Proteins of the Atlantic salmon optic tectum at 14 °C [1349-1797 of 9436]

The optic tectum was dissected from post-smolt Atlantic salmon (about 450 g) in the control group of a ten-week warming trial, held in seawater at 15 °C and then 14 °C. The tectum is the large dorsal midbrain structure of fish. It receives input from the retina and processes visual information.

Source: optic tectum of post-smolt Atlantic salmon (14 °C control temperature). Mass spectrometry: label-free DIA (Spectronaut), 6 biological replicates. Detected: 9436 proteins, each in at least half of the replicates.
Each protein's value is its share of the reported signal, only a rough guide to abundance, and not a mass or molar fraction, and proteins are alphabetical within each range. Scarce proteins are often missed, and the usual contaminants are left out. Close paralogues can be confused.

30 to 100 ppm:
1433E (14-3-3 protein epsilon); 2A5E (Serine/threonine protein phosphatase 2A regulatory subunit); acadl (Long-chain specific acyl-CoA dehydrogenase, mitochondrial); acadvl (Very long-chain specific acyl-CoA dehydrogenase, mitochondrial isoform X1); acsl1 (Long-chain-fatty-acid--CoA ligase); ADHX (S-(hydroxymethyl)glutathione dehydrogenase); ADRM1 (ADRM1); akap12 (A-kinase anchor protein 12 isoform X1); alat2 (alanine transaminase); ap3b2 (AP-3 complex subunit beta-2 isoform X1); apeh (Acylamino-acid-releasing enzyme); armc6 (Armadillo repeat-containing protein 6); arvcf (Armadillo repeat protein deleted in velo-cardio-facial syndrome isoform X1); atp9b (Phospholipid-transporting ATPase); BAP31 (Endoplasmic reticulum transmembrane protein); blvra (Biliverdin reductase A); BOLA2 (BolA-like protein 2); c9 (Complement component C9); CAPZB (F-actin-capping protein subunit beta); CDC42 (Cell division control protein 42 homolog); CF125 (Ubiquinol-cytochrome-c reductase complex assembly factor 2); CN37 (2',3'-cyclic-nucleotide 3'-phosphodiesterase); col1a2 (Collagen alpha-2(I) chain isoform X1); coro1c (Coronin); cox4i1 (Cytochrome c oxidase subunit 4).
CPLX1 (Complexin-1); CPSF5 (Cleavage and polyadenylation specificity factor subunit 5); cpsf6 (Cleavage and polyadenylation specificity factor subunit 6); cpt2 (Carnitine O-palmitoyltransferase 2, mitochondrial); CSK21 (Casein kinase II subunit alpha); CT027 (C20orf27); CTNB1 (Catenin beta-1); DDX5 (RNA helicase); DEMA (Dematin); DENR (Density-regulated protein); DHR12 (Dehydrogenase/reductase SDR family member 12); DHSO (Sorbitol dehydrogenase); dvl1 (Segment polarity protein dishevelled homolog DVL-1 isoform X1); DYLT3 (Dynein light chain Tctex-type 3); EF1A2 (Elongation factor 1-alpha); EF1B (Elongation factor 1-beta); EF1D (Elongation factor 1-delta); eif3e (Eukaryotic translation initiation factor 3 subunit E); EIF3I (Eukaryotic translation initiation factor 3 subunit I); eif4a3 (Eukaryotic initiation factor 4A-III); emb (Embigin isoform X1); enoph1 (Enolase-phosphatase E1); ESTD (S-formylglutathione hydrolase); faf2 (FAS-associated factor 2); FAHD1 (Fumarylacetoacetate hydrolase domain-containing protein 1).
fkbp1b (peptidylprolyl isomerase); foxred1 (FAD-dependent oxidoreductase domain-containing protein 1 isoform X1); fubp1 (Far upstream element-binding protein 1 isoform X1); gbe1 (1,4-alpha-glucan-branching enzyme); GBG2 (Guanine nucleotide-binding protein subunit gamma); GBRL2 (Gamma-aminobutyric acid receptor-associated protein-like 2); ggt7 (Glutathione hydrolase); gnai2 (Guanine nucleotide-binding protein G(I) subunit alpha-2 isoform X1); GNAI2 (Guanine nucleotide-binding protein G(I) subunit alpha-2-like); GNPI (Glucosamine-6-phosphate isomerase); grip2 (Glutamate receptor-interacting protein 2 isoform X1); GRP78 (78 kDa glucose-regulated protein); gsr (Glutathione reductase); HINT1 (Histidine triad nucleotide-binding protein 1); hrsp12 (2-iminobutanoate/2-iminopropanoate deaminase); iars (isoleucine--tRNA ligase); INPP (Inositol polyphosphate 1-phosphatase); ISCU (Iron-sulfur cluster assembly enzyme ISCU, mitochondrial); k0090 (ER membrane protein complex subunit 1); KAT3 (Kynurenine--oxoglutarate transaminase 3); kif1a (Kinesin-like protein KIF1A isoform X1); kif1bp (KIF-binding protein); KPRA (Phosphoribosyl pyrophosphate synthetase-associated protein 1); LASP1 (LIM and SH3 domain protein 1); LGI1 (Leucine-rich glioma-inactivated protein 1).
lmnb2 (Lamin-B2); LOC100136539 (Glycerol-3-phosphate dehydrogenase); LOC100194665 (26S proteasome non-ATPase regulatory subunit 7 like 1); LOC100194734 (Glutathione peroxidase); LOC100195817 (dTMP kinase); LOC100286671 (FAD synthase); LOC100380644 (calcium/calmodulin-dependent protein kinase); LOC100380665 (Talin-1 isoform X1); LOC100380713 (TRPM8 channel-associated factor homolog); LOC100380736 (Protein arginine N-methyltransferase 5); LOC100380848 (Serine/threonine-protein phosphatase); LOC106560346 (Proteasome subunit alpha type); LOC106560692 (ATP-dependent RNA helicase); LOC106560703 (Nucleosome assembly protein 1-like 4 isoform X1); LOC106560888 (Gigaxonin-like); LOC106561176 (Retinol dehydrogenase 12-like); LOC106561223 (Protein piccolo-like); LOC106561396 (Cytochrome b-c1 complex subunit Rieske, mitochondrial); LOC106561539 (tryptophan 5-monooxygenase); LOC106561548 (Cortactin-binding protein 2-like isoform X1); LOC106561640 (Neuronal cell adhesion molecule-like isoform X1); LOC106561641 (Contactin-1a-like); LOC106561933 (MAP kinase-activating death domain protein); LOC106561966 (26S protease regulatory subunit 6A-B-like isoform X1); LOC106562044 (MTSS1-like protein isoform X1).
LOC106562047 (Heterogeneous nuclear ribonucleoprotein K); LOC106562063 (Adenine phosphoribosyltransferase); LOC106562097 (Synaptic vesicle membrane protein VAT-1 homolog-like); LOC106562343 (Xaa-Pro dipeptidase-like); LOC106562677 (Hepatoma-derived growth factor-related protein 3-like); LOC106562714 (Tricarboxylate transport protein, mitochondrial-like); LOC106562743 (UPF0606 protein KIAA1549L-like isoform X1); LOC106562928 (Transitional endoplasmic reticulum ATPase); LOC106562996 (Small ubiquitin-related modifier); LOC106563043 (Secretory carrier-associated membrane protein); LOC106563047 (Homer protein homolog 1-like isoform X1); LOC106563087 (Short-chain specific acyl-CoA dehydrogenase, mitochondrial-like isoform X1); LOC106563575 (Palmitoyltransferase); LOC106563948 (Mothers against decapentaplegic homolog); LOC106564086 (A-kinase anchor protein 8-like isoform X1); LOC106564234 (Mitochondrial dicarboxylate carrier-like); LOC106564548 (Serine hydrolase-like protein); LOC106564947 (Phosphatidylinositol 5-phosphate 4-kinase type-2 beta); LOC106565094 (Contactin-2-like); LOC106565168 (Protein bassoon-like isoform X1); LOC106565239 (thioredoxin-disulfide reductase); LOC106565409 (Diacylglycerol kinase); LOC106565722 (Dolichyl-diphosphooligosaccharide--protein glycosyltransferase subunit 2); LOC106565867 (Solute carrier family 2, facilitated glucose transporter member 1-like); LOC106566037 (Potassium voltage-gated channel subfamily A member 2).
LOC106566112 (Vesicular inhibitory amino acid transporter); LOC106566142 (Dynactin subunit 2-like); LOC106566189 (Keratin, type II cytoskeletal 8-like isoform X1); LOC106566236 (Transporter); LOC106566255 (Pyruvate dehydrogenase E1 component subunit beta); LOC106566384 (Guanine nucleotide-binding protein G(K) subunit alpha-like); LOC106566388 (Transporter); LOC106566707 (Poly(RC)-binding protein 2-like isoform X1); LOC106566851 (MICOS complex subunit MIC10); LOC106567055 (Proliferation-associated protein 2G4-like); LOC106567312 (IQ motif and SEC7 domain-containing protein 2-like); LOC106567504 (Gamma-aminobutyric acid receptor subunit gamma-2 isoform X1); LOC106567505 (Gamma-aminobutyric acid receptor subunit alpha-1-like isoform X1); LOC106567594 (RNA-binding protein Nova-1-like isoform X1); LOC106568513 (Lysosome membrane protein 2-like); LOC106568726 (Plasminogen activator inhibitor 1 RNA-binding protein-like isoform X2); LOC106568830 (ATP-dependent 6-phosphofructokinase); LOC106568845 (Long-chain-fatty-acid--CoA ligase 3-like); LOC106568956 (Dipeptidyl peptidase 9-like isoform X1); LOC106569002 (Coatomer subunit beta'-like); LOC106569171 (Cadherin-2-like); LOC106569870 (Brevican core protein-like isoform X1); LOC106569969 (Flotillin); LOC106569974 (Sodium/potassium-transporting ATPase subunit alpha); LOC106570016 (Microtubule-actin cross-linking factor 1-like isoform X1).
LOC106570068 (Carnitine O-acetyltransferase-like); LOC106570192 (Tropomyosin alpha-3 chain isoform X4); LOC106570282 (Ubiquitin-conjugating enzyme E2 E2-like); LOC106570522 (3-hydroxyisobutyrate dehydrogenase); LOC106570810 (Transcriptional activator protein Pur-beta-like); LOC106571090 (Serine/arginine-rich splicing factor 5-like isoform X1); LOC106571474 (non-specific serine/threonine protein kinase); LOC106571529 (Protein enabled homolog); LOC106571558 (Lysosome-associated membrane glycoprotein 5-like); LOC106571574 (Actin-related protein 10-like); LOC106571586 (Heterogeneous nuclear ribonucleoprotein U-like); LOC106571950 (Glycerol-3-phosphate dehydrogenase); LOC106572565 (Synaptotagmin-6-like); LOC106572676 (ADP-ribosylation factor); LOC106572696 (Prostaglandin E synthase 3-like isoform X1); LOC106572732 (Sodium channel protein); LOC106572868 (Adenosylhomocysteinase); LOC106572922 (Host cell factor 1-like); LOC106572971 (Ubiquitin-like modifier-activating enzyme 1); LOC106572978 (Neural cell adhesion molecule L1.1-like); LOC106572979 (60S acidic ribosomal protein P2); LOC106573189 (Mitochondrial glutamate carrier 1-like isoform X1); LOC106573576 (Phosphatidylinositol 4-phosphate 5-kinase type-1 gamma-like isoform X1); LOC106573753 (Purine nucleoside phosphorylase); LOC106573862 (Cystathionine gamma-lyase).
LOC106573924 (Paralemmin-1-like isoform X1); LOC106574070 (ELAV-like protein); LOC106574304 ([tau protein] kinase); LOC106574421 (Gamma-aminobutyric acid receptor subunit beta-3-like isoform X1); LOC106574721 (Calcipressin-1-like); LOC106574842 (Copine-4 isoform X1); LOC106574979 (Dystrophin-like); LOC106575376 (UDP-glucose:glycoprotein glucosyltransferase 1-like isoform X1); LOC106575437 (Nardilysin-like); LOC106575442 (Glycogenin-1-like isoform X1); LOC106575498 (Probable ubiquitin carboxyl-terminal hydrolase FAF-X); LOC106575500 (RNA helicase); LOC106575551 (Importin subunit alpha); LOC106575774 (Glycerol-3-phosphate dehydrogenase, mitochondrial); LOC106575822 (LanC-like protein 1); LOC106575823 (Microtubule-associated protein); LOC106576152 (10-formyltetrahydrofolate dehydrogenase); LOC106576963 (Rap1 GTPase-GDP dissociation stimulator 1-like); LOC106576984 (Isoaspartyl peptidase/L-asparaginase); LOC106577038 (YLP motif-containing protein 1 isoform X1); LOC106577062 (Ryanodine receptor 2-like); LOC106577286 (Cytohesin-2 isoform X1); LOC106577310 (Protein FAM196A-like isoform X1); LOC106577506 (Apolipoprotein Eb-like); LOC106577801 (GMP reductase).
LOC106577911 (Dynactin subunit 1); LOC106578022 (ATP-sensitive inward rectifier potassium channel 10-like); LOC106578050 (Prefoldin subunit 3); LOC106578170 (Fibrinogen beta chain-like); LOC106578231 (High mobility group protein B2-like); LOC106578327 (Eukaryotic translation initiation factor 3 subunit C); LOC106578374 (TRAF2 and NCK-interacting protein kinase-like isoform X1); LOC106578385 (Protein disulfide-isomerase A4); LOC106578389 (Contactin-associated protein-like 2 isoform X1); LOC106578529 (WD repeat-containing protein 37-like); LOC106578644 (Ubiquitin-like modifier-activating enzyme 5); LOC106578876 (WW domain-binding protein 2-like); LOC106579259 (MAGUK p55 subfamily member 2-like isoform X1); LOC106579549 (alanine transaminase); LOC106579706 (Proteasome activator complex subunit 2-like); LOC106579779 (Abhydrolase domain-containing protein 16A-like); LOC106579830 (non-specific serine/threonine protein kinase); LOC106579867 (Beta-centractin-like); LOC106579971 (Protein SET); LOC106579977 (Endophilin-B2-like isoform X1); LOC106580435 (Septin-2); LOC106580446 (Aminopeptidase W07G4.4); LOC106580758 (A-kinase anchor protein 12-like); LOC106580783 (Adapter molecule crk-like); LOC106580821 (Transgelin).
LOC106580853 (Serine/arginine-rich splicing factor 7-like isoform X1); LOC106580927 (Succinate dehydrogenase [ubiquinone] cytochrome b small subunit); LOC106581152 (Neural cell adhesion molecule 1-like isoform X1); LOC106581211 (Flotillin); LOC106581221 (non-specific serine/threonine protein kinase); LOC106581262 (Protein EVI2B-like); LOC106581329 (von Willebrand factor A domain-containing protein 5A-like isoform X1); LOC106581456 (GMP synthase (glutamine-hydrolyzing)); LOC106581500 (small monomeric GTPase); LOC106581536 (1,4-alpha-glucan-branching enzyme-like); LOC106581904 (NADH dehydrogenase [ubiquinone] flavoprotein 3, mitochondrial); LOC106581942 (Amine oxidase); LOC106582101 (Immunoglobulin superfamily member 3-like isoform X1); LOC106582147 (Splicing factor U2AF 35 kDa subunit isoform X1); LOC106582249 (Plastin-2); LOC106582372 (Phosphoinositide phospholipase C); LOC106582466 (RNA-binding protein 45-like); LOC106582605 (Voltage-dependent calcium channel subunit alpha-2/delta-2-like); LOC106582765 (GDH/6PGL endoplasmic bifunctional protein-like); LOC106582942 (Synaptoporin-like); LOC106583634 (Copine-9-like isoform X1); LOC106583688 (Vesicle-associated membrane protein-associated protein B-like); LOC106583712 (Collagen alpha-1(II) chain isoform X1); LOC106583719 (DNA replication licensing factor MCM2); LOC106583922 (Protein arginine N-methyltransferase 1-like isoform X1).
LOC106584721 (Sulfide:quinone oxidoreductase, mitochondrial-like); LOC106584722 (COP9 signalosome complex subunit 2-like isoform X1); LOC106584953 (Spectrin beta chain); LOC106585483 (Translational activator GCN1-like); LOC106585601 (AP2-associated protein kinase 1-like isoform X1); LOC106586125 (Double-stranded RNA-specific editase 1-like isoform X1); LOC106586225 (Cytoplasmic dynein 1 intermediate chain 2-like isoform X1); LOC106586352 (Inactive phospholipase C-like protein 1); LOC106586642 (Nectin-3-like isoform X1); LOC106586650 ([tau protein] kinase); LOC106587182 (60S ribosomal protein L13); LOC106587278 (Skin secretory protein xP2-like); LOC106587279 (Dynein light intermediate chain); LOC106587331 (AP-1 complex subunit gamma); LOC106587616 (Talin-2-like); LOC106588328 (Protein disulfide-isomerase); LOC106588453 (Epsin-1-like isoform X1); LOC106588808 (Dynein light intermediate chain); LOC106589091 (Protein FAM49A-like); LOC106589490 (Dual specificity mitogen-activated protein kinase kinase 4-like isoform X1); LOC106589546 (Mitochondrial import receptor subunit TOM22 homolog); LOC106589644 (Cytochrome c oxidase assembly factor 3); LOC106589883 (Vinculin); LOC106589896 (Nuclear protein localization protein 4 homolog isoform X1); LOC106589936 (CDGSH iron-sulfur domain-containing protein 1-like isoform X1).
LOC106590111 (Disks large-associated protein 1-like isoform X1); LOC106590178 (Poly(U)-binding-splicing factor PUF60-like isoform X1); LOC106590254 (Programmed cell death protein 6-like isoform X1); LOC106591689 (4-aminobutyrate aminotransferase, mitochondrial-like); LOC106591814 (Ryanodine receptor 2-like isoform X1); LOC106592110 (Far upstream element-binding protein 2-like isoform X1); LOC106592621 (Calcium-regulated heat stable protein 1-like); LOC106592882 (cAMP-regulated phosphoprotein 19-like isoform X1); LOC106593267 (Latrophilin-1-like); LOC106593347 (ATP-dependent 6-phosphofructokinase, liver type-like); LOC106593504 (ELAV-like protein); LOC106594695 (Glycerol-3-phosphate dehydrogenase); LOC106594726 (Coronin-7-like); LOC106595674 (Ankyrin-2-like); LOC106595901 (Protein kinase C); LOC106596074 (Vimentin-like); LOC106596129 (Collagen alpha-2(VI) chain-like); LOC106596941 (Huntingtin-like isoform X1); LOC106597314 (C-type lectin lectoxin-Thr1-like); LOC106597631 (Calcium/calmodulin-dependent protein kinase type II subunit delta-like); LOC106598398 (Spectrin beta chain, non-erythrocytic 1-like); LOC106599303 (Contactin-associated protein-like 2); LOC106599468 (Receptor-type tyrosine-protein phosphatase N2-like isoform X1); LOC106599488 (Pitrilysin metalloproteinase 1); LOC106599582 (Carbonic anhydrase-related protein-like isoform X1).
LOC106599624 (1-phosphatidylinositol 4,5-bisphosphate phosphodiesterase); LOC106600195 (Uncharacterized protein si:ch211-91p5.3 isoform X1); LOC106600424 (alanine transaminase); LOC106600493 (Cell adhesion molecule 3-like isoform X1); LOC106600539 (Gamma-aminobutyric acid receptor subunit beta-1-like isoform X1); LOC106600565 (Calcium-binding mitochondrial carrier protein SCaMC-1-like); LOC106600571 (WD repeat-containing protein 47-like); LOC106600868 (Sodium channel protein); LOC106601336 (Myosin-9-like isoform X1); LOC106601595 (dynamin GTPase); LOC106602109 (Huntingtin-like); LOC106602564 (Fibrinogen gamma chain-like); LOC106602585 (Pre-mRNA-processing factor 19); LOC106602594 (Clathrin light chain); LOC106602756 (Succinate--CoA ligase); LOC106602952 (Wiskott-Aldrich syndrome protein family member); LOC106603088 (Heterogeneous nuclear ribonucleoprotein U-like protein 1 isoform X1); LOC106603118 (Spectrin beta chain); LOC106603153 (Sodium/calcium exchanger 1-like); LOC106603170 (FUN14 domain-containing protein 1A-like isoform X1); LOC106603456 (Protein-serine/threonine kinase); LOC106603778 (CAP-Gly domain-containing linker protein 2-like isoform X1); LOC106603967 (Core histone macro-H2A); LOC106604228 (Heat shock 70 kDa protein 4-like isoform X1); LOC106604323 (ribose-phosphate diphosphokinase).
LOC106604328 (BTB/POZ domain-containing protein KCTD12-like); LOC106604549 (Protein farnesyltransferase/geranylgeranyltransferase type-1 subunit alpha-like isoform X1); LOC106604881 (Protocadherin alpha-C2-like isoform X1); LOC106605312 (Nestin-like isoform X1); LOC106605468 (Tropomyosin alpha-3 chain-like isoform X2); LOC106605645 (Aldehyde dehydrogenase, mitochondrial-like); LOC106605687 (Apolipoprotein A-II); LOC106606314 (Hepatocyte growth factor-regulated tyrosine kinase substrate); LOC106606496 (Coronin); LOC106606585 (TOM1-like protein 2); LOC106606880 (TBC1 domain family member 17-like); LOC106607160 (Aconitate hydratase, mitochondrial); LOC106607509 (Importin subunit beta-1 isoform X1); LOC106607654 (Uridine diphosphate glucose pyrophosphatase-like); LOC106607944 (Clathrin coat assembly protein AP180-like isoform X1); LOC106608062 (1-phosphatidylinositol 4,5-bisphosphate phosphodiesterase); LOC106608134 (Serine/threonine protein phosphatase 2A regulatory subunit); LOC106608267 (Regulator of G-protein signaling 6-like); LOC106608331 (Sodium/calcium exchanger 1-like isoform X1); LOC106608589 (Reticulon); LOC106608994 (Phosphofurin acidic cluster sorting protein 1-like isoform X1); LOC106609034 (Wiskott-Aldrich syndrome protein family member); LOC106609227 (Dynamin-1-like protein isoform X1); LOC106609634 (IQ motif and SEC7 domain-containing protein 3-like isoform X1); LOC106609762 (Plexin-A4-like).
LOC106609909 (Choline transporter-like protein); LOC106610273 (Acidic leucine-rich nuclear phosphoprotein 32 family member); LOC106610956 (Eukaryotic translation initiation factor 5); LOC106611399 (Dynactin subunit 1-like); LOC106611412 (Bifunctional epoxide hydrolase 2-like isoform X1); LOC106611423 (Mitochondrial proton/calcium exchanger protein); LOC106611514 (Septin); LOC106611715 (Transmembrane protein 35-like); LOC106611802 (Saxitoxin and tetrodotoxin-binding protein 1-like); LOC106612274 (neuroblast differentiation-associated protein AHNAK-like); LOC106612604 (Sodium/calcium exchanger 2-like); LOC106612729 (FXYD domain-containing ion transport regulator); LOC106613164 (Ephexin-1-like isoform X1); LOC106613511 (Dynamin-like 120 kDa protein, mitochondrial); LOC106613692 (Scaffold attachment factor B2-like isoform X1); LOC106613806 (AP-3 complex subunit delta-1-like isoform X1); lrpap1 (Alpha-2-macroglobulin receptor-associated protein isoform X1); LSM7 (LSM7 homolog, U6 small nuclear RNA associated); lyrm4a (LYR motif-containing protein 4A); MAON (Malic enzyme); map2k1 (Dual specificity mitogen-activated protein kinase kinase 1); MCAT (Mitochondrial carnitine/acylcarnitine carrier protein); MEPD (Thimet oligopeptidase); MIF (Macrophage migration inhibitory factor); MLP3B (Microtubule-associated proteins 1A/1B light chain 3B).
mmab (Cob(I)yrinic acid a,c-diamide adenosyltransferase, mitochondrial); MT-ND5 (NADH-ubiquinone oxidoreductase chain 5); ncoa5 (Nuclear receptor coactivator 5 isoform X1); NDUB7 (NADH dehydrogenase [ubiquinone] 1 beta subcomplex subunit 7); NDUS1 (NADH-ubiquinone oxidoreductase 75 kDa subunit, mitochondrial); nemf (Nuclear export mediator factor NEMF isoform X1); nptn (Neuroplastin isoform X1); nrxn3 (Neurexin 3 isoform X1); NUDT5 (ADP-sugar pyrophosphatase); nudt9 (ADP-ribose pyrophosphatase, mitochondrial isoform X1); pacsin1 (Protein kinase C and casein kinase substrate in neurons protein 1 isoform X1); pax7 (Paired box protein 7); pdk1 (Protein-serine/threonine kinase); pdpr (Pyruvate dehydrogenase phosphatase regulatory subunit, mitochondrial); pfkfb2 (6-phosphofructo-2-kinase/fructose-2, 6-bisphosphatase 2 isoform X1); plcxd3 (PI-PLC X domain-containing protein 3); pmvk (Phosphomevalonate kinase); ppp1cc (Serine/threonine-protein phosphatase); ppp2r5b (Serine/threonine protein phosphatase 2A regulatory subunit); PRDX6 (Peroxiredoxin-6); PSA7 (Proteasome subunit alpha type); PSB1A (Proteasome subunit beta); PSB5 (Proteasome subunit beta); pvrl1 (Nectin-1); rab3c (Ras-related protein Rab-3C isoform X1).
RAB7A (Ras-related protein Rab-7a); rabl6 (Rab-like protein 6 isoform X1); RL18 (60S ribosomal protein L18); RL36 (60S ribosomal protein L36); RL6 (60S ribosomal protein L6); RL7A (60S ribosomal protein L7a); rogdi (Protein rogdi homolog); rpl5a (60S ribosomal protein L5); rps20 (40S ribosomal protein S20); rps3a (Small ribosomal subunit protein eS1); rufy3 (Protein RUFY3 isoform X1); S10I (Protein S100); salarin (Cystein proteinase inhibitor protein salarin); SCMC1 (Calcium-binding mitochondrial carrier protein SCaMC-1); SCPDH (Probable saccharopine dehydrogenase); sf3b3 (Splicing factor 3B subunit 3); sh3bgrl (SH3 domain-binding glutamic acid-rich-like protein); SKP1 (S-phase kinase-associated protein 1); slc6a1 (Transporter); slc6a11 (Transporter); smg1 (non-specific serine/threonine protein kinase); snx2 (Sorting nexin-2 isoform X1); SOD1 (Superoxide dismutase); STAR5 (StAR-related lipid transfer protein 5); STML2 (Stomatin-like protein 2).
SYRC (Arginine--tRNA ligase, cytoplasmic); tardbp (TAR DNA-binding protein 43); TBCA (Tubulin-specific chaperone A); TEBP (Prostaglandin E synthase 3); THIM (3-ketoacyl-CoA thiolase, mitochondrial); tmem256 (Transmembrane protein 256); tmm49 (Transmembrane protein 49 isoform X1); TOM40 (Mitochondrial import receptor subunit TOM40 homolog); tpp2 (Tripeptidyl-peptidase 2); TPPC3 (Trafficking protein particle complex subunit); trpc4ap (Short transient receptor potential channel 4-associated protein); tsn (Translin); TXD14 (Thioredoxin domain-containing protein 14); u2af2 (Splicing factor U2AF subunit); UB2V2 (Ubiquitin-conjugating enzyme E2 variant 2); UBC9B (SUMO-conjugating enzyme UBC9-B); ube2l3 (Ubiquitin-conjugating enzyme E2 L3); UFD1 (Ubiquitin fusion degradation protein 1 homolog); vac14 (Protein VAC14 homolog); VATF (V-type proton ATPase subunit F); VPS29 (Vacuolar protein sorting-associated protein 29); wasf1 (Wiskott-Aldrich syndrome protein family member); wdr11 (WD repeat-containing protein 11 isoform X1); Y3374 (Methyltransferase DDB_G0268948).